Mus musculus Usp15 (Ubiquitin carboxyl-terminal hydrolase 15) [Q8R5H1] (entries 1 to 187 of 374)

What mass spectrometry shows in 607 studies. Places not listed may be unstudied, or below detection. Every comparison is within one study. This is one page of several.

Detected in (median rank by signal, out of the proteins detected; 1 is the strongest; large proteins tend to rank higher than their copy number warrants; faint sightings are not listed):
- reticulocytes; rank 110 of 2000 (1 study)
- NSC-34 cells; rank 250 of 6300 (1 study)
- MII oocytes; rank 390 of 5200 (3 studies, 290 to 600)
- ML-1 cells; rank 490 of 7000 (1 study)
- germinal vesicle oocytes; rank 390 of 3800 (2 studies, 320 to 470)
- N9 microglia; rank 540 of 6300 (1 study)
- metaphase II oocytes; rank 280 of 1600 (1 study)
- 1-cell embryo; rank 320 of 2000 (2 studies, 280 to 360)
- late 1-cell embryo; rank 530 of 5200 (2 studies, 460 to 600)
- 2-cell embryo; rank 330 of 1800 (2 studies, 320 to 340)
- cortical thymic epithelial cells; rank 420 of 2900 (1 study)
- full-grown oocytes; rank 460 of 3200 (2 studies, 420 to 500)
- embryo head; rank 700 of 7400 (1 study)
- diaphragm; rank 640 of 6100 (1 study)
- late 2-cell embryo; rank 640 of 5200 (2 studies, 600 to 670)
- mini-oocytes; rank 760 of 6000 (1 study)
- 4-cell embryo; rank 430 of 1700 (4 studies, 390 to 630)
- MH22a cells; rank 830 of 6300 (1 study)
- muscle; rank 630 of 3500 (3 studies, 540 to 890)
- oocytes; rank 480 of 2000 (9 studies, middle half 380 to 730)
- cortical astrocytes; rank 870 of 6500 (1 study)
- B16-F10 cells; rank 940 of 7400 (1 study)
- LLC cells; rank 820 of 5500 (1 study)
- preCFU-E bone marrow progenitors; rank 740 of 4400 (1 study)
- lymph node T cells; rank 930 of 7000 (1 study)
- thalamus; rank 1100 of 8800 (1 study)
- 8-cell embryo; rank 500 of 1900 (4 studies, 400 to 730)
- Th17 cells; rank 910 of 6000 (1 study)
- pancreatic epithelial cells; rank 860 of 5400 (1 study)
- embryo; rank 860 of 5400 (2 studies, 460 to 1300)
- B16 cells; rank 880 of 5600 (1 study)
- blood progenitor cells; rank 1100 of 8300 (1 study)
- muscle satellite cells; rank 650 of 2700 (1 study)
- primary myoblasts; rank 990 of 6000 (1 study)
- dorsal root ganglion; rank 1100 of 6600 (2 studies, 670 to 1500)
- quadriceps muscle; rank 770 of 3100 (3 studies, 730 to 1600)
- lung fibroblasts; rank 1200 of 7100 (1 study)
- preMegE bone marrow progenitors; rank 930 of 4200 (1 study)
- bone marrow neutrophils; rank 910 of 4000 (3 studies, 860 to 1700)
- cardiac outflow tract; rank 1100 of 6200 (1 study)
- Th2 cells; rank 1200 of 7200 (2 studies, 820 to 1600)
- forearm bone; rank 1200 of 6400 (1 study)
- femur; rank 1200 of 6200 (1 study)
- activated splenocytes; rank 1100 of 5000 (1 study)
- oocytes and preimplantation embryos; rank 760 of 2600 (1 study)
- retinal progenitor cells; rank 1000 of 4700 (1 study)
- colon (Mus musculus with Citrobacter rodentium); rank 1000 of 4700 (1 study)
- somites; rank 1300 of 7500 (1 study)
- synovial fluid cells; rank 860 of 3100 (1 study)
- liver sinusoidal endothelial cells; rank 1300 of 6500 (1 study)
- pelvis; rank 1200 of 6100 (1 study)
- tenocytes; rank 1300 of 6200 (1 study)
- anterior presomitic mesoderm; rank 1400 of 7500 (1 study)
- prefrontal cortex; rank 1200 of 5600 (4 studies, 1000 to 2100)
- morula; rank 790 of 2400 (4 studies, 500 to 940)
- activated CD4+ T cells; rank 1100 of 4600 (2 studies, 910 to 1300)
- neuroblastoma tumor; rank 1500 of 8200 (2 studies, 1400 to 1500)
- iKras PDAC cells; rank 1200 of 5100 (1 study)
- posterior presomitic mesoderm; rank 1400 of 7400 (1 study)
- frontal cortex; rank 1200 of 5400 (2 studies, 1000 to 1500)
- lung neutrophils; rank 1100 of 4000 (2 studies, 1000 to 1100)
- mammary tumor cells; rank 880 of 2700 (1 study)
- IMG microglial cells; rank 1500 of 7700 (2 studies, 1200 to 1800)
- MutuDC cells; rank 1400 of 6400 (1 study)
- cytotoxic T cells; rank 1400 of 6600 (5 studies, 1200 to 1500)
- B cells; rank 1400 of 6800 (2 studies, 670 to 2200)
- spinal cord macrophages; rank 1600 of 8400 (1 study)
- MPC3 cells; rank 890 of 2500 (1 study)
- CLU177 cells; rank 1100 of 4100 (1 study)
- immortalized bone marrow-derived macrophages; rank 1300 of 5100 (3 studies, 1200 to 2500)
- spleen; rank 1500 of 6600 (11 studies, middle half 1100 to 2100)
- activated B cells; rank 1600 of 7800 (2 studies, 1400 to 1900)
- calvaria; rank 1200 of 4600 (1 study)
- head; rank 1400 of 5800 (1 study)
- gastruloids; rank 1300 of 5000 (1 study)
- E0771 cells; rank 1500 of 6000 (1 study)
- rectus femoris muscle; rank 990 of 2700 (1 study)
- heart left ventricle; rank 1200 of 4200 (5 studies, 1200 to 1600)
- fibroblasts; rank 1500 of 6400 (2 studies, 1500 to 1600)
- immortalized macrophages; rank 1400 of 4900 (1 study)
- AML cells; rank 1500 of 5600 (1 study)
- preosteoclasts; rank 1500 of 5600 (1 study)
- pericytes; rank 1400 of 5000 (1 study)
- embryonic stem cells; rank 1400 of 5000 (24 studies, middle half 1000 to 2000)
- RAW264.7 cells; rank 1400 of 5100 (4 studies, 840 to 2100)
- bone marrow; rank 1400 of 4400 (4 studies, 1000 to 1900)
- brainstem; rank 1400 of 5000 (2 studies, 750 to 2100)
- cortical neurons (Mus musculus with West Nile virus); rank 1400 of 4800 (1 study)
- skeletal muscle; rank 1200 of 3500 (14 studies, middle half 740 to 1500)
- Neuro-2a cells; rank 1700 of 6900 (3 studies, 1400 to 2500)
- Ba/F3 cells; rank 1500 of 4900 (3 studies, 1300 to 1500)
- right atrium; rank 1600 of 5500 (2 studies, 1500 to 1600)
- pancreatic cancer organoids; rank 1500 of 5100 (1 study)
- left atrium; rank 1600 of 5300 (2 studies, 1500 to 1600)
- pancreas; rank 1800 of 7000 (3 studies, 1400 to 2700)
- leukemia stem cells; rank 1700 of 6100 (2 studies, 1600 to 1800)
- NIH-3T3 cells; rank 1500 of 4900 (7 studies, 970 to 3200)
- paw skin; rank 1800 of 6900 (2 studies, 1200 to 2500)
- skin fibroblasts; rank 1600 of 5400 (1 study)
- neocortex; rank 1600 of 5100 (1 study)
- colon epithelial cells; rank 1700 of 5800 (4 studies, 1500 to 2900)
- bone marrow pro/pre-B cells; rank 1400 of 4200 (1 study)
- thoracic aorta; rank 2000 of 7900 (1 study)
- cardiomyocytes; rank 1700 of 5800 (2 studies, 730 to 2700)
- lineage-negative bone marrow cells; rank 1400 of 4000 (1 study)
- embryonic fibroblasts; rank 1700 of 5500 (23 studies, middle half 1100 to 2300)
- pluripotent stem cells; rank 1900 of 7000 (1 study)
- thymus; rank 2000 of 7800 (3 studies, 1500 to 2300)
- extensor digitorum longus muscle; rank 1300 of 3400 (2 studies, 1000 to 1600)
- gastric epithelial cells; rank 1500 of 4400 (1 study)
- glomeruli; rank 2300 of 9700 (1 study)
- striatum; rank 1700 of 5700 (7 studies, 980 to 2400)
- heart; rank 1500 of 4200 (26 studies, middle half 1200 to 2100)
- muscle-tendon junction; rank 1300 of 3400 (1 study)
- cultured hippocampal neurons; rank 1500 of 4400 (1 study)
- T-cell blasts; rank 1500 of 4100 (1 study)
- spinal cord stem cell cultures; rank 1700 of 4900 (1 study)
- macrophages; rank 1800 of 5500 (2 studies, 1600 to 1900)
- bone marrow-derived macrophages; rank 1900 of 6100 (9 studies, middle half 1100 to 2000)
- TtT/GF cells; rank 1100 of 2000 (1 study)
- soleus muscle; rank 1600 of 4500 (6 studies, 1100 to 1900)
- T cells; rank 1900 of 6100 (3 studies, 1800 to 2200)
- tibialis anterior muscle; rank 1100 of 2000 (3 studies, 980 to 1400)
- blastocyst; rank 1600 of 4400 (3 studies, 1400 to 1600)
- hippocampal neurons; rank 2100 of 7300 (2 studies, 1500 to 2600)
- MIN6 cells; rank 1800 of 5600 (2 studies, 1400 to 2300)
- podocytes; rank 2100 of 7400 (1 study)
- corpus callosum; rank 1800 of 5100 (2 studies, 1500 to 2000)
- bEnd.3 cells; rank 1800 of 5300 (2 studies, 1500 to 2100)
- large intestine; rank 2100 of 7300 (1 study)
- gastrocnemius muscle; rank 1400 of 3100 (6 studies, 1000 to 1800)
- CD8+ T cells; rank 2000 of 6500 (14 studies, middle half 1200 to 2300)
- brain; rank 1800 of 5100 (39 studies, middle half 1400 to 2200)
- cerebellum; rank 1900 of 5500 (9 studies, middle half 1400 to 2200)
- KPK cells; rank 1500 of 3700 (1 study)
- spleen B cells; rank 1900 of 5900 (2 studies, 1900 to 2000)
- C2C12 cells; rank 2000 of 6100 (2 studies, 1900 to 2100)
- spleen T cells; rank 1500 of 3300 (1 study)
- right ventricle; rank 1800 of 4900 (3 studies, 1400 to 2700)
- nucleus accumbens; rank 1900 of 5400 (1 study)
- triceps brachii muscle; rank 1200 of 2000 (1 study)
- midbrain; rank 1900 of 5100 (1 study)
- stomach; rank 2300 of 7700 (3 studies, 2100 to 2600)
- blood basophils; rank 1600 of 3700 (1 study)
- forebrain; rank 2300 of 7600 (1 study)
- cerebral cortex; rank 1900 of 5000 (11 studies, middle half 1300 to 2300)
- Hoxb8-derived macrophages; rank 1900 of 5100 (2 studies, 1700 to 2100)
- CD4+ T cells; rank 2200 of 7100 (7 studies, 1200 to 2700)
- liver endothelial cells; rank 1700 of 4100 (1 study)
- liver; rank 1900 of 5300 (66 studies, middle half 1600 to 2500)
- gonadal adipose tissue; rank 2100 of 6400 (1 study)
- neural stem cells; rank 2100 of 6000 (2 studies, 1600 to 2600)
- natural killer cells; rank 1800 of 4600 (2 studies, 1800 to 1900)
- C2C12 myoblasts; rank 1100 of 1700 (1 study)
- Hoxb8-derived neutrophils; rank 1700 of 3900 (1 study)
- Hoxb8 progenitor cells; rank 1900 of 4800 (1 study)
- lens fiber cells; rank 1300 of 2300 (1 study)
- bone marrow monocytes; rank 1800 of 4100 (1 study)
- primary neurons; rank 2600 of 9200 (1 study)
- sperm; rank 1800 of 4200 (3 studies, 1800 to 2000)
- abscess interface (Mus musculus with Staphylococcus aureus); rank 1300 of 2200 (1 study)
- naive CD4+ T cells; rank 1900 of 4500 (1 study)
- lung adenocarcinoma cells; rank 2100 of 5500 (1 study)
- osteoclasts; rank 1600 of 3400 (1 study)
- flexor digitorum brevis muscle; rank 1100 of 1700 (1 study)
- ileum; rank 2200 of 6100 (1 study)
- olfactory bulb; rank 2000 of 5200 (2 studies, 1700 to 2400)
- back skin; rank 1700 of 3600 (1 study)
- LM3 cells; rank 2100 of 5800 (1 study)
- sciatic nerve; rank 2100 of 5500 (6 studies, 960 to 2700)
- pre-B cells; rank 1600 of 3000 (2 studies, 1400 to 1800)
- Pfa1 embryonic fibroblasts; rank 1300 of 1900 (1 study)
- RAW264.7 cells (Mus musculus with Streptococcus suis); rank 1500 of 2800 (1 study)
- hippocampus; rank 2000 of 5000 (28 studies, middle half 1300 to 2400)
- aorta; rank 1900 of 4400 (3 studies, 1800 to 2500)
- kidney; rank 2200 of 5800 (19 studies, middle half 2200 to 2900)
- spinal cord neural stem cells; rank 2200 of 5400 (1 study)
- jejunum; rank 2600 of 7600 (2 studies, 1800 to 3400)
- pancreatic islets; rank 2500 of 7200 (4 studies, 1700 to 3400)
- hippocampal graft (Homo sapiens with Mus musculus); rank 2600 of 7600 (1 study)
- left ventricle; rank 2100 of 4900 (4 studies, 1500 to 2800)
- epididymal white adipose tissue; rank 2400 of 6200 (3 studies, 2300 to 2500)
- cortico-hippocampal neurons; rank 1900 of 3800 (1 study)
- distal colon; rank 2300 of 6000 (1 study)
- forepaw; rank 1800 of 3500 (1 study)
- Hoxb8-FL cells; rank 1600 of 2600 (1 study)
- Hepa 1-6 cells; rank 2700 of 7800 (1 study)